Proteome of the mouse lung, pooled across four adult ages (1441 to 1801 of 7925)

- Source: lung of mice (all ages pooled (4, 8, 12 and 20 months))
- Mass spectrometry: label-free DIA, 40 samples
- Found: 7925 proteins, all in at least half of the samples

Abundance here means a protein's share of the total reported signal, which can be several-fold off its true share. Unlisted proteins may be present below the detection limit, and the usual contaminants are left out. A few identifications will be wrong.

QNG1 (Queuosine 5'-phosphate N-glycosylase/hydrolase): 76 ppm; Nudc (Nuclear migration protein nudC): 75 ppm; Pdcd10 (Programmed cell death protein 10): 75 ppm; Gart (Trifunctional purine biosynthetic protein adenosine-3): 75 ppm; Mccc2 (Methylcrotonoyl-CoA carboxylase beta chain, mitochondrial): 75 ppm; Otud7b (OTU domain-containing protein 7B): 75 ppm; Cdc42ep4 (Cdc42 effector protein 4): 75 ppm; Bpnt1 (3'(2'),5'-bisphosphate nucleotidase 1): 75 ppm; Cldn5 (Claudin-5): 75 ppm.
Rcc2 (Protein RCC2): 75 ppm; Wfdc2 (WAP four-disulfide core domain protein 2): 75 ppm; Rab21 (Ras-related protein Rab-21): 75 ppm; Acad10 (Acyl-CoA dehydrogenase family member 10): 75 ppm; Cxcl15 (C-X-C motif chemokine 15): 74 ppm; Psmc6 (26S proteasome regulatory subunit 10B): 74 ppm; Map6 (Microtubule-associated protein 6): 74 ppm; Cd151 (CD151 antigen): 74 ppm; Dbt (Lipoamide acyltransferase component of branched-chain alpha-keto acid dehydrogenase complex, mitochondrial): 74 ppm.
Glul (Glutamine synthetase): 74 ppm; Chmp2a (Charged multivesicular body protein 2a): 74 ppm; Cyrib (CYFIP-related Rac1 interactor B): 74 ppm; Scrn2 (Secernin-2): 74 ppm; Ruvbl2 (RuvB-like 2): 74 ppm; Rock2 (Rho-associated protein kinase 2): 74 ppm; Fmo5 (Flavin-containing monooxygenase 5): 74 ppm; Flii (Protein flightless-1 homolog): 74 ppm; Psmd12 (26S proteasome non-ATPase regulatory subunit 12): 74 ppm.
Ttc38 (Tetratricopeptide repeat protein 38): 74 ppm; Lsm7 (U6 snRNA-associated Sm-like protein LSm7): 74 ppm; Babam1 (BRISC and BRCA1-A complex member 1): 74 ppm; Glrx3 (Glutaredoxin-3): 74 ppm; Isyna1 (Inositol-3-phosphate synthase 1): 73 ppm; Ly6a (Lymphocyte antigen 6A-2/6E-1): 73 ppm; Hmgcl (Hydroxymethylglutaryl-CoA lyase, mitochondrial): 73 ppm; Rbpms (RNA-binding protein with multiple splicing): 73 ppm; Alox5ap (Arachidonate 5-lipoxygenase-activating protein): 72 ppm.
Sec14l4 (SEC14-like protein 4): 72 ppm; Fxr1 (RNA-binding protein FXR1): 72 ppm; Slc25a24 (Mitochondrial adenyl nucleotide antiporter SLC25A24): 72 ppm; Ifi30 (Gamma-interferon-inducible lysosomal thiol reductase): 72 ppm; Afdn (Afadin): 72 ppm; Gclm (Glutamate--cysteine ligase regulatory subunit): 72 ppm; Pde5a (cGMP-specific 3',5'-cyclic phosphodiesterase): 72 ppm; Etfdh (Electron transfer flavoprotein-ubiquinone oxidoreductase, mitochondrial): 72 ppm; Galk2 (N-acetylgalactosamine kinase): 72 ppm.
Sort1 (Sortilin): 72 ppm; Znf706 (Zinc finger protein 706): 72 ppm; Dnaja1 (DnaJ homolog subfamily A member 1): 72 ppm; Armc10 (Armadillo repeat-containing protein 10): 72 ppm; Nucb1 (Nucleobindin-1): 72 ppm; Ndufb3 (NADH dehydrogenase [ubiquinone] 1 beta subcomplex subunit 3): 72 ppm; F13a1 (Coagulation factor XIII A chain): 72 ppm; Csnk2b (Casein kinase II subunit beta): 72 ppm; Dync1li2 (Cytoplasmic dynein 1 light intermediate chain 2): 71 ppm.
Scn7a (Sodium channel protein type 7 subunit alpha): 71 ppm; Kars1 (Lysine--tRNA ligase): 71 ppm; Gcdh (Glutaryl-CoA dehydrogenase, mitochondrial): 71 ppm; Map1s (Microtubule-associated protein 1S): 71 ppm; Plpbp (Pyridoxal phosphate homeostasis protein): 71 ppm; Snrpf (Small nuclear ribonucleoprotein F): 71 ppm; Lgals9 (Galectin-9): 71 ppm; Col4a3 (Collagen alpha-3(IV) chain): 71 ppm; Mpp1 (55 kDa erythrocyte membrane protein): 71 ppm.
Sgta (Small glutamine-rich tetratricopeptide repeat-containing protein alpha): 71 ppm; Ndufs5 (NADH dehydrogenase [ubiquinone] iron-sulfur protein 5): 71 ppm; Cdv3 (Protein CDV3): 70 ppm; Hcfc1 (Host cell factor 1): 70 ppm; Pcyt1a (Choline-phosphate cytidylyltransferase A): 70 ppm; Nceh1 (Neutral cholesterol ester hydrolase 1): 70 ppm; Rps6ka1 (Ribosomal protein S6 kinase alpha-1): 70 ppm; Sarg (Specifically androgen-regulated gene protein): 70 ppm; Sorbs1 (Sorbin and SH3 domain-containing protein 1): 70 ppm.
Ndrg2 (Protein NDRG2): 70 ppm; Tollip (Toll-interacting protein): 70 ppm; Flrt3 (Leucine-rich repeat transmembrane protein FLRT3): 70 ppm; Acat2 (Acetyl-CoA acetyltransferase, cytosolic): 70 ppm; Rnps1 (RNA-binding protein with serine-rich domain 1): 70 ppm; Sec23b (Protein transport protein Sec23B): 70 ppm; Sfxn1 (Sideroflexin-1): 70 ppm; Tcea1 (Transcription elongation factor A protein 1): 70 ppm; Ndufa7 (NADH dehydrogenase [ubiquinone] 1 alpha subcomplex subunit 7): 70 ppm.
Pard6b (Partitioning defective 6 homolog beta): 70 ppm; Mccc1 (Methylcrotonoyl-CoA carboxylase subunit alpha, mitochondrial): 70 ppm; Dynll1 (Dynein light chain 1, cytoplasmic): 70 ppm; Rabif (Guanine nucleotide exchange factor MSS4): 70 ppm; Mup18/Mup6/Mup11 (Major urinary protein 18): 70 ppm; Pfkm (ATP-dependent 6-phosphofructokinase, muscle type): 70 ppm; Cnpy2 (Protein canopy homolog 2): 70 ppm; Lama5 (Laminin subunit alpha-5): 70 ppm; Kdr (Vascular endothelial growth factor receptor 2): 70 ppm.
Rab5b (Ras-related protein Rab-5B): 70 ppm; Hsd17b8 ((3R)-3-hydroxyacyl-CoA dehydrogenase): 69 ppm; Hibch (3-hydroxyisobutyryl-CoA hydrolase, mitochondrial): 69 ppm; Wasf2 (Actin-binding protein WASF2): 69 ppm; Erlin2 (Erlin-2): 69 ppm; Lman2 (Vesicular integral-membrane protein VIP36): 69 ppm; Fdps (Farnesyl pyrophosphate synthase): 69 ppm; Ndufa1 (NADH dehydrogenase [ubiquinone] 1 alpha subcomplex subunit 1): 69 ppm; Hexb (Beta-hexosaminidase subunit beta): 69 ppm.
Acyp1 (Acylphosphatase-1): 69 ppm; Atp2b4 (Plasma membrane calcium-transporting ATPase 4): 69 ppm; Dazap1 (DAZ-associated protein 1): 69 ppm; Zmpste24 (CAAX prenyl protease 1 homolog): 69 ppm; Hexa (Beta-hexosaminidase subunit alpha): 69 ppm; Snrpd1 (Small nuclear ribonucleoprotein Sm D1): 69 ppm; Aimp1 (Aminoacyl tRNA synthase complex-interacting multifunctional protein 1): 69 ppm; Lxn (Latexin): 69 ppm; Pcna (Proliferating cell nuclear antigen): 69 ppm.
Caprin1 (Caprin-1): 69 ppm; Rcn2 (Reticulocalbin-2): 69 ppm; Sdhd (Succinate dehydrogenase [ubiquinone] cytochrome b small subunit, mitochondrial): 69 ppm; Rida (2-iminobutanoate/2-iminopropanoate deaminase): 69 ppm; Ces2g (Carboxylic ester hydrolase): 69 ppm; Snrpc (U1 small nuclear ribonucleoprotein C): 68 ppm; Adam10 (Disintegrin and metalloproteinase domain-containing protein 10): 68 ppm; Llgl2 (LLGL scribble cell polarity complex component 2): 68 ppm; Iars1 (Isoleucine--tRNA ligase, cytoplasmic): 68 ppm.
Snx6 (Sorting nexin-6): 68 ppm; Gm2a (Ganglioside GM2 activator): 68 ppm; Rbm14 (RNA-binding protein 14): 68 ppm; Cds2 (Phosphatidate cytidylyltransferase 2): 68 ppm; Nqo2 (Ribosyldihydronicotinamide dehydrogenase [quinone]): 68 ppm; Sparc (SPARC): 68 ppm; Bub3 (Mitotic checkpoint protein BUB3): 68 ppm; Usp14 (Ubiquitin carboxyl-terminal hydrolase 14): 68 ppm; Lamp3 (Lysosome-associated membrane glycoprotein 3): 68 ppm.
Kyat3 (Kynurenine--oxoglutarate transaminase 3): 68 ppm; Acap2 (Arf-GAP with coiled-coil, ANK repeat and PH domain-containing protein 2): 68 ppm; Atxn10 (Ataxin-10): 68 ppm; Mtap (S-methyl-5'-thioadenosine phosphorylase): 68 ppm; Fbl (rRNA 2'-O-methyltransferase fibrillarin): 68 ppm; Grb2 (Growth factor receptor-bound protein 2): 68 ppm; Igkv3-7 (Immunoglobulin kappa variable 3-7): 67 ppm; Snx1 (Sorting nexin-1): 67 ppm; Itga6 (Integrin alpha-6): 67 ppm.
Srl (Sarcalumenin): 67 ppm; Adgre5 (Adhesion G protein-coupled receptor E5): 67 ppm; Lama4 (Laminin subunit alpha-4): 67 ppm; Erap1 (Endoplasmic reticulum aminopeptidase 1): 67 ppm; Phf5a (PHD finger-like domain-containing protein 5A): 67 ppm; S1pr1 (Sphingosine 1-phosphate receptor 1): 67 ppm; Sf3b2 (Splicing factor 3B subunit 2): 67 ppm; Plxdc2 (Plexin domain-containing protein 2): 67 ppm; Apoo (MICOS complex subunit Mic26): 67 ppm.
Gfus (GDP-L-fucose synthase): 67 ppm; Ppp1r7 (Protein phosphatase 1 regulatory subunit 7): 67 ppm; Matr3 (Matrin-3): 67 ppm; Dhrs7 (Dehydrogenase/reductase SDR family member 7): 67 ppm; Adh7 (All-trans-retinol dehydrogenase [NAD(+)] ADH7): 67 ppm; Msrb3 (Methionine-R-sulfoxide reductase B3, mitochondrial): 66 ppm; Synm (Synemin): 66 ppm; Aldh5a1 (Succinate-semialdehyde dehydrogenase, mitochondrial): 66 ppm; Nckap1 (Nck-associated protein 1): 66 ppm.
Spire1 (Protein spire homolog 1): 66 ppm; Swap70 (Switch-associated protein 70): 66 ppm; Ppic (Peptidyl-prolyl cis-trans isomerase C): 66 ppm; Mpz (Myelin protein P0): 66 ppm; Tars1 (Threonine--tRNA ligase 1, cytoplasmic): 66 ppm; Mycbp (c-Myc-binding protein): 66 ppm; Rer1 (Protein RER1): 66 ppm; Ipo7 (Importin-7): 66 ppm; Anp32e (Acidic leucine-rich nuclear phosphoprotein 32 family member E): 66 ppm.
Oxsr1 (Serine/threonine-protein kinase OSR1): 66 ppm; Rab11fip1 (Rab11 family-interacting protein 1): 66 ppm; Fkbp3 (Peptidyl-prolyl cis-trans isomerase FKBP3): 66 ppm; Clec14a (C-type lectin domain family 14 member A): 66 ppm; Lgals3bp (Galectin-3-binding protein): 66 ppm; Psmd7 (26S proteasome non-ATPase regulatory subunit 7): 66 ppm; Safb (Scaffold attachment factor B1): 65 ppm; Chmp5 (Charged multivesicular body protein 5): 65 ppm; Epb41 (Protein 4.1): 65 ppm.
Dnm1l (Dynamin-1-like protein): 65 ppm; Acy3 (N-acyl-aromatic-L-amino acid amidohydrolase (carboxylate-forming)): 65 ppm; Nisch (Nischarin): 65 ppm; Ndufa5 (NADH dehydrogenase [ubiquinone] 1 alpha subcomplex subunit 5): 65 ppm; Xpo7 (Exportin-7): 65 ppm; Mybpc3 (Myosin-binding protein C, cardiac-type): 65 ppm; Elane (Neutrophil elastase): 65 ppm; Mgll (Monoglyceride lipase): 65 ppm; Hnrnpul1 (Heterogeneous nuclear ribonucleoprotein U-like protein 1): 65 ppm.
Pir (Pirin): 65 ppm; Agk (Acylglycerol kinase, mitochondrial): 65 ppm; Hgs (Hepatocyte growth factor-regulated tyrosine kinase substrate): 65 ppm; Mat2b (Methionine adenosyltransferase 2 subunit beta): 65 ppm; Retnlg (Resistin-like gamma): 65 ppm; Csk (Tyrosine-protein kinase CSK): 64 ppm; Yars1 (Tyrosine--tRNA ligase, cytoplasmic): 64 ppm; Eif4g1 (Eukaryotic translation initiation factor 4 gamma 1): 64 ppm; Numb (Protein numb homolog): 64 ppm.
Git2 (ARF GTPase-activating protein GIT2): 64 ppm; Pfdn2 (Prefoldin subunit 2): 64 ppm; Eif3c (Eukaryotic translation initiation factor 3 subunit C): 64 ppm; Tmed7 (Transmembrane p24-trafficking protein 7): 64 ppm; Gbp9 (Guanylate-binding protein 9): 64 ppm; Tmed2 (Transmembrane emp24 domain-containing protein 2): 64 ppm; Snx5 (Sorting nexin-5): 64 ppm; Hspa12a (Heat shock 70 kDa protein 12A): 64 ppm; Ppid (Peptidyl-prolyl cis-trans isomerase D): 64 ppm.
Gars1 (Glycine--tRNA ligase): 64 ppm; Txndc5 (Thioredoxin domain-containing protein 5): 64 ppm; Sec62 (Translocation protein SEC62): 64 ppm; Nipsnap1 (Protein NipSnap homolog 1): 64 ppm; Fetub (Fetuin-B): 64 ppm; H2-Q10 (H-2 class I histocompatibility antigen, Q10 alpha chain): 64 ppm; Tpd52 (Tumor protein D52): 64 ppm; Gps1 (COP9 signalosome complex subunit 1): 64 ppm; Uchl1 (Ubiquitin carboxyl-terminal hydrolase isozyme L1): 64 ppm.
Eif2s2 (Eukaryotic translation initiation factor 2 subunit 2): 63 ppm; Eif4e (Eukaryotic translation initiation factor 4E): 63 ppm; Uso1 (General vesicular transport factor p115): 63 ppm; Erh (Enhancer of rudimentary homolog): 63 ppm; Tmem205 (Transmembrane protein 205): 63 ppm; Idi1 (Isopentenyl-diphosphate Delta-isomerase 1): 63 ppm; Stim1 (Stromal interaction molecule 1): 63 ppm; Rala (Ras-related protein Ral-A): 63 ppm; Rigi (Antiviral innate immune response receptor RIG-I): 63 ppm.
Psmb9 (Proteasome subunit beta type-9): 63 ppm; Myo18a (Unconventional myosin-XVIIIa): 63 ppm; Pard3 (Partitioning defective 3 homolog): 63 ppm; Blmh (Bleomycin hydrolase): 63 ppm; Grn (Progranulin): 63 ppm; Asl (Argininosuccinate lyase): 63 ppm; Hnrnpdl (Heterogeneous nuclear ribonucleoprotein D-like): 63 ppm; Tmem33 (Transmembrane protein 33): 63 ppm; Ptbp3 (Polypyrimidine tract-binding protein 3): 62 ppm.
Ubqln2 (Ubiquilin-2): 62 ppm; Eppk1 (Epiplakin): 62 ppm; Nudt21 (Cleavage and polyadenylation specificity factor subunit 5): 62 ppm; Csnk2a1 (Casein kinase II subunit alpha): 62 ppm; Apmap (Adipocyte plasma membrane-associated protein): 62 ppm; Ndufv2 (NADH dehydrogenase [ubiquinone] flavoprotein 2, mitochondrial): 62 ppm; Fgf1 (Fibroblast growth factor 1): 62 ppm; Ifi47 (GTP-binding protein): 62 ppm; Pcp4l1 (Purkinje cell protein 4-like protein 1): 62 ppm.
Dock9 (Dedicator of cytokinesis protein 9): 62 ppm; Adpgk (ADP-dependent glucokinase): 62 ppm; Hip1 (Huntingtin-interacting protein 1): 62 ppm; Mtcl1 (Microtubule cross-linking factor 1): 62 ppm; Dock6 (Dedicator of cytokinesis protein 6): 61 ppm; Ighv1-26 (Immunoglobulin heavy variable 1-26): 61 ppm; Manf (Mesencephalic astrocyte-derived neurotrophic factor): 61 ppm; Ufd1 (Ubiquitin recognition factor in ER-associated degradation protein 1): 61 ppm; Fn1 (Fibronectin): 61 ppm.
Parvb (Beta-parvin): 61 ppm; Cdc42ep1 (Cdc42 effector protein 1): 61 ppm; C1qbp (Complement component 1 Q subcomponent-binding protein, mitochondrial): 61 ppm; Csad (Cysteine sulfinic acid decarboxylase): 61 ppm; Ndufs7 (NADH dehydrogenase [ubiquinone] iron-sulfur protein 7, mitochondrial): 61 ppm; Pgm3 (Phosphoacetylglucosamine mutase): 61 ppm; Rab8a (Ras-related protein Rab-8A): 61 ppm; Myg1 (MYG1 exonuclease): 61 ppm; Pls1 (Plastin-1): 61 ppm.
Bzw1 (eIF5-mimic protein 2): 61 ppm; Plscr4 (Phospholipid scramblase 4): 61 ppm; RTRAF (RNA transcription, translation and transport factor protein): 61 ppm; Acad9 (Complex I assembly factor ACAD9, mitochondrial): 61 ppm; Acvrl1 (Activin receptor type-1-like): 61 ppm; Impdh1 (Inosine-5'-monophosphate dehydrogenase 1): 61 ppm; Gcc1 (GRIP and coiled-coil domain-containing protein 1): 61 ppm; Syne2 (Nesprin-2): 61 ppm; Metap2 (Methionine aminopeptidase 2): 60 ppm.
Fat1 (FAT atypical cadherin 1): 60 ppm; Srsf10 (Serine/arginine-rich splicing factor 10): 60 ppm; Dpp3 (Dipeptidyl peptidase 3): 60 ppm; Thrap3 (Thyroid hormone receptor-associated protein 3): 60 ppm; Ufc1 (Ubiquitin-fold modifier-conjugating enzyme 1): 60 ppm; Rab5a (Ras-related protein Rab-5A): 60 ppm; Pitrm1 (Presequence protease, mitochondrial): 60 ppm; Plpp3 (Phospholipid phosphatase 3): 60 ppm; Abhd16a (Phosphatidylserine lipase ABHD16A): 60 ppm.
Pfdn5 (Prefoldin subunit 5): 60 ppm; Cdc42bpg (Serine/threonine-protein kinase MRCK gamma): 60 ppm; Psmd4 (26S proteasome non-ATPase regulatory subunit 4): 60 ppm; Thnsl2 (Threonine synthase-like 2): 60 ppm; Nup210 (Nuclear pore membrane glycoprotein 210): 60 ppm; Cmbl (Carboxymethylenebutenolidase homolog): 60 ppm; Dhrs1 (Dehydrogenase/reductase SDR family member 1): 59 ppm; Epb41l5 (Band 4.1-like protein 5): 59 ppm; Slk (STE20-like serine/threonine-protein kinase): 59 ppm.
Ndufb1 (NADH dehydrogenase [ubiquinone] 1 beta subcomplex subunit 1): 59 ppm; Cpt2 (Carnitine O-palmitoyltransferase 2, mitochondrial): 59 ppm; Lrpprc (Leucine-rich PPR motif-containing protein, mitochondrial): 59 ppm; Gpt (Alanine aminotransferase 1): 59 ppm; Eftud2 (116 kDa U5 small nuclear ribonucleoprotein component): 59 ppm; Lrpap1 (Alpha-2-macroglobulin receptor-associated protein): 59 ppm; Hars1 (Histidine--tRNA ligase, cytoplasmic): 59 ppm; Cst3 (Cystatin-C): 59 ppm; Upf1 (Regulator of nonsense transcripts 1): 59 ppm.
Snx12 (Sorting nexin-12): 59 ppm; Serinc3 (Serine incorporator 3): 59 ppm; Igkv6-15 (Immunoglobulin kappa variable 6-15): 59 ppm; Arpc1a (Actin-related protein 2/3 complex subunit 1A): 59 ppm; Palm (Paralemmin-1): 59 ppm; Dguok (Deoxyguanosine kinase, mitochondrial): 59 ppm; Itgb2 (Integrin beta-2): 59 ppm; Gng11 (Guanine nucleotide-binding protein G(I)/G(S)/G(O) subunit gamma-11): 59 ppm; Apool (MICOS complex subunit Mic27): 59 ppm.
Nup85 (Nuclear pore complex protein Nup85): 59 ppm; Gsk3b (Glycogen synthase kinase-3 beta): 59 ppm; Tnpo1 (Transportin-1): 59 ppm; Ccar2 (Cell cycle and apoptosis regulator protein 2): 59 ppm; Creld2 (Protein disulfide isomerase Creld2): 58 ppm; Qars1 (Glutamine--tRNA ligase): 58 ppm; Ist1 (IST1 homolog): 58 ppm; Ndufb5 (NADH dehydrogenase [ubiquinone] 1 beta subcomplex subunit 5, mitochondrial): 58 ppm; Lamtor5 (Ragulator complex protein LAMTOR5): 58 ppm.
Ethe1 (Persulfide dioxygenase ETHE1, mitochondrial): 58 ppm; Hsdl2 (Hydroxysteroid dehydrogenase-like protein 2): 58 ppm; Zyg11b (Protein zyg-11 homolog B): 58 ppm; Xpnpep1 (Xaa-Pro aminopeptidase 1): 58 ppm; Hacd3 (Very-long-chain (3R)-3-hydroxyacyl-CoA dehydratase 3): 58 ppm; Pfdn1 (Prefoldin subunit 1): 58 ppm; Guk1 (Guanylate kinase): 58 ppm; Ndufb4 (NADH dehydrogenase [ubiquinone] 1 beta subcomplex subunit 4): 58 ppm; Hmgb3 (High mobility group protein B3): 58 ppm.
Epb42 (Protein 4.2): 58 ppm; Wdr5 (WD repeat-containing protein 5): 57 ppm; Ocln (Occludin): 57 ppm; Actl6a (Actin-like protein 6A): 57 ppm; Ckmt1 (Creatine kinase U-type, mitochondrial): 57 ppm; Acsl4 (Long-chain-fatty-acid--CoA ligase 4): 57 ppm; Hmgn5 (High mobility group nucleosome-binding domain-containing protein 5): 57 ppm; Thy1 (Thy-1 membrane glycoprotein): 57 ppm; Tor1aip1 (Torsin-1A-interacting protein 1): 57 ppm.
Oplah (5-oxoprolinase): 57 ppm; Btf3 (Transcription factor BTF3): 57 ppm; Arhgef2 (Rho guanine nucleotide exchange factor 2): 57 ppm; Kpna6 (Importin subunit alpha-7): 57 ppm; Ablim1 (Actin-binding LIM protein 1): 57 ppm; Uchl3 (Ubiquitin carboxyl-terminal hydrolase isozyme L3): 57 ppm; Yap1 (Transcriptional coactivator YAP1): 57 ppm; Ptpn6 (Tyrosine-protein phosphatase non-receptor type 6): 57 ppm; Ambp (Protein AMBP): 57 ppm.
Tubb6 (Tubulin beta-6 chain): 57 ppm; Acad8 (Isobutyryl-CoA dehydrogenase, mitochondrial): 56 ppm; Atp6v1h (V-type proton ATPase subunit H): 56 ppm; Ptk2 (Focal adhesion kinase 1): 56 ppm; Derl1 (Derlin-1): 56 ppm; Fnbp1l (Formin-binding protein 1-like): 56 ppm; Uba2 (SUMO-activating enzyme subunit 2): 56 ppm; Acox1 (Peroxisomal acyl-coenzyme A oxidase 1): 56 ppm; Mob4 (MOB-like protein phocein): 56 ppm.
Sf1 (Splicing factor 1): 56 ppm; Rnmt (mRNA cap guanine-N(7) methyltransferase): 56 ppm; Dhrs4 (Dehydrogenase/reductase SDR family member 4): 56 ppm; Cops5 (COP9 signalosome complex subunit 5): 56 ppm; Dtna (Dystrobrevin alpha): 56 ppm; Lrrc57 (Leucine-rich repeat-containing protein 57): 56 ppm; Clpp (ATP-dependent Clp protease proteolytic subunit, mitochondrial): 56 ppm; Ano6 (Anoctamin-6): 56 ppm; Lonp1 (Lon protease homolog, mitochondrial): 56 ppm.
Prps1 (Ribose-phosphate pyrophosphokinase 1): 56 ppm; Chchd2 (Coiled-coil-helix-coiled-coil-helix domain-containing protein 2): 56 ppm; Tom1 (Target of Myb1 membrane trafficking protein): 56 ppm; Fech (Ferrochelatase, mitochondrial): 56 ppm; As3mt (Arsenite methyltransferase): 56 ppm; Ap1g1 (AP-1 complex subunit gamma-1): 56 ppm; Smarcc2 (SWI/SNF complex subunit SMARCC2): 56 ppm; Ppp2r5a (Serine/threonine-protein phosphatase 2A 56 kDa regulatory subunit alpha isoform): 56 ppm; Git1 (ARF GTPase-activating protein GIT1): 56 ppm.
Mybphl (Myosin-binding protein H-like): 56 ppm.